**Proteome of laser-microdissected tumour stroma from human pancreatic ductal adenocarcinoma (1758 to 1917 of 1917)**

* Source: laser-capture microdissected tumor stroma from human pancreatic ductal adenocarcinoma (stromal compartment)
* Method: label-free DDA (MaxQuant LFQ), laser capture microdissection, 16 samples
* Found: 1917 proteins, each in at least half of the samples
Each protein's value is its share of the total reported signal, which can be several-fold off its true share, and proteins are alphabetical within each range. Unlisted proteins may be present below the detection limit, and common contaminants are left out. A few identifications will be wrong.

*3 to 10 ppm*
{"Gene": "ABHD10", "Name": "Palmitoyl-protein thioesterase ABHD10, mitochondrial"}
{"Gene": "ACOX1", "Name": "Peroxisomal acyl-coenzyme A oxidase 1"}
{"Gene": "ACSL3", "Name": "Fatty acid CoA ligase Acsl3"}
{"Gene": "ACY1", "Name": "Aminoacylase-1"}
{"Gene": "ADAM10", "Name": "Disintegrin and metalloproteinase domain-containing protein 10"}
{"Gene": "ADAR", "Name": "Double-stranded RNA-specific adenosine deaminase"}
{"Gene": "AKR7A3/AKR7L", "Name": "Aldo-keto reductase family 7 member A3"}
{"Gene": "ARFGAP3", "Name": "ADP-ribosylation factor GTPase-activating protein 3"}
{"Gene": "ASMTL", "Name": "Probable bifunctional dTTP/UTP pyrophosphatase/methyltransferase protein"}
{"Gene": "ATG3", "Name": "Ubiquitin-like-conjugating enzyme ATG3"}
{"Gene": "ATP1B1", "Name": "Sodium/potassium-transporting ATPase subunit beta-1"}
{"Gene": "ATP6V1C1", "Name": "V-type proton ATPase subunit C 1"}
{"Gene": "BCAT1", "Name": "Branched-chain-amino-acid aminotransferase, cytosolic"}
{"Gene": "BLOC1S2", "Name": "Biogenesis of lysosome-related organelles complex 1 subunit 2"}
{"Gene": "C1orf198", "Name": "Uncharacterized protein C1orf198"}
{"Gene": "CACNA2D1/CACNA2D2", "Name": "Voltage-dependent calcium channel subunit alpha-2/delta-1"}
{"Gene": "CCDC93", "Name": "Coiled-coil domain-containing protein 93"}
{"Gene": "CD2AP", "Name": "CD2-associated protein"}
{"Gene": "CDH13", "Name": "Cadherin-13"}
{"Gene": "CIRBP", "Name": "Cold-inducible RNA-binding protein"}
{"Gene": "CMAS", "Name": "N-acylneuraminate cytidylyltransferase"}
{"Gene": "CNOT1", "Name": "CCR4-NOT transcription complex subunit 1"}
{"Gene": "COPS5", "Name": "COP9 signalosome complex subunit 5"}
{"Gene": "CTSS", "Name": "Cathepsin S"}
{"Gene": "CYBA", "Name": "Cytochrome b-245 light chain"}
{"Gene": "CYCS", "Name": "Cytochrome c"}
{"Gene": "CYP1B1", "Name": "Cytochrome P450 1B1"}
{"Gene": "DAG1", "Name": "Dystroglycan 1"}
{"Gene": "DDX21", "Name": "Nucleolar RNA helicase 2"}
{"Gene": "DDX42", "Name": "ATP-dependent RNA helicase DDX42"}
{"Gene": "DERA", "Name": "Deoxyribose-phosphate aldolase"}
{"Gene": "DKC1", "Name": "H/ACA ribonucleoprotein complex subunit DKC1"}
{"Gene": "DLG1/DLG2", "Name": "Disks large homolog 1"}
{"Gene": "DNAJC10", "Name": "DnaJ homolog subfamily C member 10"}
{"Gene": "DNAJC13", "Name": "DnaJ homolog subfamily C member 13"}
{"Gene": "DNAJC5", "Name": "DnaJ homolog subfamily C member 5"}
{"Gene": "DSG2", "Name": "Desmoglein-2"}
{"Gene": "DTX3L", "Name": "E3 ubiquitin-protein ligase DTX3L"}
{"Gene": "EDF1", "Name": "Endothelial differentiation-related factor 1"}
{"Gene": "EXOC3", "Name": "Exocyst complex component 3"}
{"Gene": "EXOC4", "Name": "Exocyst complex component 4"}
{"Gene": "FAM98B", "Name": "Protein FAM98B"}
{"Gene": "FARSA", "Name": "Phenylalanine--tRNA ligase alpha subunit"}
{"Gene": "FILIP1L", "Name": "Filamin A-interacting protein 1-like"}
{"Gene": "FKBP15", "Name": "FK506-binding protein 15"}
{"Gene": "FN3KRP", "Name": "Ketosamine-3-kinase"}
{"Gene": "FNTA", "Name": "Protein farnesyltransferase/geranylgeranyltransferase type-1 subunit alpha"}
{"Gene": "FUCA1", "Name": "Tissue alpha-L-fucosidase"}
{"Gene": "GHDC", "Name": "GH3 domain-containing protein"}
{"Gene": "GOPC", "Name": "Golgi-associated PDZ and coiled-coil motif-containing protein"}
{"Gene": "GTF2I/GTF2IRD2/GTF2IRD2B", "Name": "General transcription factor II-I"}
{"Gene": "GYS1", "Name": "Glycogen [starch] synthase, muscle"}
{"Gene": "HDAC1", "Name": "Histone deacetylase 1"}
{"Gene": "HINT2", "Name": "Adenosine 5'-monophosphoramidase HINT2"}
{"Gene": "HK2", "Name": "Hexokinase-2"}
{"Gene": "HLA-DQB1", "Name": "HLA class II histocompatibility antigen, DQ beta 1 chain"}
{"Gene": "HNRNPH2", "Name": "Heterogeneous nuclear ribonucleoprotein H2"}
{"Gene": "HPCAL1/HPCA", "Name": "Hippocalcin-like protein 1"}
{"Gene": "IAH1", "Name": "Isoamyl acetate-hydrolyzing esterase 1 homolog"}
{"Gene": "IDH3B", "Name": "Isocitrate dehydrogenase [NAD] subunit beta, mitochondrial"}
{"Gene": "IER3IP1", "Name": "Immediate early response 3-interacting protein 1"}
{"Gene": "IFIT1/IFIT1B", "Name": "Antiviral innate immune response effector IFIT1"}
{"Gene": "IGFBP4", "Name": "Insulin-like growth factor-binding protein 4"}
{"Gene": "IGKV1-16", "Name": "Immunoglobulin kappa variable 1-16"}
{"Gene": "ITGBL1", "Name": "Integrin beta-like protein 1"}
{"Gene": "KIF13B", "Name": "Kinesin-like protein KIF13B"}
{"Gene": "KYAT3", "Name": "Kynurenine--oxoglutarate transaminase 3"}
{"Gene": "KYNU", "Name": "Kynureninase"}
{"Gene": "LAMA2", "Name": "Laminin subunit alpha-2"}
{"Gene": "LETM1", "Name": "Mitochondrial proton/calcium exchanger protein"}
{"Gene": "LIN7C/LIN7A/LIN7B", "Name": "Protein lin-7 homolog C"}
{"Gene": "LNPEP", "Name": "Leucyl-cystinyl aminopeptidase"}
{"Gene": "LNPK", "Name": "Endoplasmic reticulum junction formation protein lunapark"}
{"Gene": "LRRC15", "Name": "Leucine-rich repeat-containing protein 15"}
{"Gene": "ME1", "Name": "NADP-dependent malic enzyme"}
{"Gene": "MECP2", "Name": "Methyl-CpG-binding protein 2"}
{"Gene": "MRTO4", "Name": "mRNA turnover protein 4 homolog"}
{"Gene": "MUC5B", "Name": "Mucin-5B"}
{"Gene": "MYO1G", "Name": "Unconventional myosin-Ig"}
{"Gene": "NADK2", "Name": "NAD kinase 2, mitochondrial"}
{"Gene": "NCF1/NCF1B/NCF1C", "Name": "Neutrophil cytosol factor 1"}
{"Gene": "NCK2", "Name": "Cytoplasmic protein NCK2"}
{"Gene": "NDUFA10", "Name": "NADH dehydrogenase [ubiquinone] 1 alpha subcomplex subunit 10, mitochondrial"}
{"Gene": "NDUFA11", "Name": "NADH dehydrogenase [ubiquinone] 1 alpha subcomplex subunit 11"}
{"Gene": "NPTN", "Name": "Neuroplastin"}
{"Gene": "NRBP1", "Name": "Nuclear receptor-binding protein"}
{"Gene": "NRP2", "Name": "Neuropilin-2"}
{"Gene": "NUP205", "Name": "Nuclear pore complex protein Nup205"}
{"Gene": "PACS1", "Name": "Phosphofurin acidic cluster sorting protein 1"}
{"Gene": "PAPSS1", "Name": "Bifunctional 3'-phosphoadenosine 5'-phosphosulfate synthase 1"}
{"Gene": "PBXIP1", "Name": "Pre-B-cell leukemia transcription factor-interacting protein 1"}
{"Gene": "PDCD4", "Name": "Programmed cell death protein 4"}
{"Gene": "PDS5B", "Name": "Sister chromatid cohesion protein PDS5 homolog B"}
{"Gene": "PDXDC1/PDXDC2P", "Name": "Pyridoxal-dependent decarboxylase domain-containing protein 1"}
{"Gene": "PFDN4", "Name": "Prefoldin subunit 4"}
{"Gene": "PGM2L1", "Name": "Glucose 1,6-bisphosphate synthase"}
{"Gene": "PLS1", "Name": "Plastin-1"}
{"Gene": "PMVK", "Name": "Phosphomevalonate kinase"}
{"Gene": "PPID", "Name": "Peptidyl-prolyl cis-trans isomerase D"}
{"Gene": "PPIL1", "Name": "Peptidyl-prolyl cis-trans isomerase-like 1"}
{"Gene": "PPP6C", "Name": "Serine/threonine-protein phosphatase 6 catalytic subunit"}
{"Gene": "PRCP", "Name": "Lysosomal Pro-X carboxypeptidase"}
{"Gene": "PRMT5", "Name": "Protein arginine N-methyltransferase 5"}
{"Gene": "PSIP1", "Name": "PC4 and SFRS1-interacting protein"}
{"Gene": "PSPC1", "Name": "Paraspeckle component 1"}
{"Gene": "QDPR", "Name": "Dihydropteridine reductase"}
{"Gene": "QNG1", "Name": "Queuosine 5'-phosphate N-glycosylase/hydrolase"}
{"Gene": "RAB1A/RAB15", "Name": "Ras-related protein Rab-1A"}
{"Gene": "RAB32", "Name": "Ras-related protein Rab-32"}
{"Gene": "RAB34", "Name": "Ras-related protein Rab-34"}
{"Gene": "RAB8B", "Name": "Ras-related protein Rab-8B"}
{"Gene": "RBM8A", "Name": "RNA-binding protein 8A"}
{"Gene": "RDH11", "Name": "Retinol dehydrogenase 11"}
{"Gene": "RIGI", "Name": "Antiviral innate immune response receptor RIG-I"}
{"Gene": "RP2", "Name": "Protein XRP2"}
{"Gene": "RPA1", "Name": "Replication protein A 70 kDa DNA-binding subunit"}
{"Gene": "RPL28", "Name": "Large ribosomal subunit protein eL28"}
{"Gene": "RPL38", "Name": "Large ribosomal subunit protein eL38"}
{"Gene": "RPS23", "Name": "Small ribosomal subunit protein uS12"}
{"Gene": "RRAGA/RRAGB", "Name": "Ras-related GTP-binding protein A"}
{"Gene": "RRAGC/RRAGD", "Name": "Ras-related GTP-binding protein C"}
{"Gene": "RSL1D1", "Name": "Ribosomal L1 domain-containing protein 1"}
{"Gene": "SCCPDH", "Name": "Saccharopine dehydrogenase-like oxidoreductase"}
{"Gene": "SEL1L", "Name": "Protein sel-1 homolog 1"}
{"Gene": "SELENOM", "Name": "Selenoprotein M"}
{"Gene": "SEPTIN5", "Name": "Septin-5"}
{"Gene": "SF1", "Name": "Splicing factor 1"}
{"Gene": "SF3A3", "Name": "Splicing factor 3A subunit 3"}
{"Gene": "SLC16A3", "Name": "Monocarboxylate transporter 4"}
{"Gene": "SLC2A1", "Name": "Solute carrier family 2, facilitated glucose transporter member 1"}
{"Gene": "SLC35A4", "Name": "SLC35A4 upstream open reading frame protein"}
{"Gene": "SLMAP", "Name": "Sarcolemmal membrane-associated protein"}
{"Gene": "SMARCA5", "Name": "SWI/SNF-related matrix-associated actin-dependent regulator of chromatin subfamily A member 5"}
{"Gene": "SMTN", "Name": "Smoothelin"}
{"Gene": "SMU1", "Name": "WD40 repeat-containing protein SMU1"}
{"Gene": "SORBS2", "Name": "Sorbin and SH3 domain-containing protein 2"}
{"Gene": "SP100/SP140L", "Name": "Nuclear autoantigen Sp-100"}
{"Gene": "SPR/NFIL3", "Name": "Sepiapterin reductase"}
{"Gene": "SRP9", "Name": "Signal recognition particle 9 kDa protein"}
{"Gene": "SRSF11", "Name": "Serine/arginine-rich splicing factor 11"}
{"Gene": "SUN1", "Name": "SUN domain-containing protein 1"}
{"Gene": "SYPL1", "Name": "Synaptophysin-like protein 1"}
{"Gene": "TBL1XR1/TBL1X/TBL1Y", "Name": "F-box-like/WD repeat-containing protein TBL1XR1"}
{"Gene": "TECR", "Name": "Very-long-chain enoyl-CoA reductase"}
{"Gene": "TM9SF4", "Name": "Transmembrane 9 superfamily member 4"}
{"Gene": "TOMM22", "Name": "Mitochondrial import receptor subunit TOM22 homolog"}
{"Gene": "TOMM70", "Name": "Mitochondrial import receptor subunit TOM70"}
{"Gene": "TOP2B", "Name": "DNA topoisomerase 2-beta"}
{"Gene": "TPD52", "Name": "Tumor protein D52"}
{"Gene": "TUBG1/TUBG2", "Name": "Tubulin gamma-1 chain"}
{"Gene": "UBA7", "Name": "Ubiquitin-like modifier-activating enzyme 7"}
{"Gene": "UBR4", "Name": "E3 ubiquitin-protein ligase UBR4"}
{"Gene": "UFD1", "Name": "Ubiquitin recognition factor in ER-associated degradation protein 1"}
{"Gene": "VTA1", "Name": "Vacuolar protein sorting-associated protein VTA1 homolog"}
{"Gene": "WNK2", "Name": "Serine/threonine-protein kinase WNK2"}
{"Gene": "XRN2", "Name": "5'-3' exoribonuclease 2"}
{"Gene": "ZNF207", "Name": "BUB3-interacting and GLEBS motif-containing protein ZNF207"}

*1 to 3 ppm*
{"Symbol": "CPA1", "Name": "Carboxypeptidase A1"}
{"Symbol": "CPA2", "Name": "Carboxypeptidase A2"}

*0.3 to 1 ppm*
{"Gene": "SYNM", "Description": "Synemin"}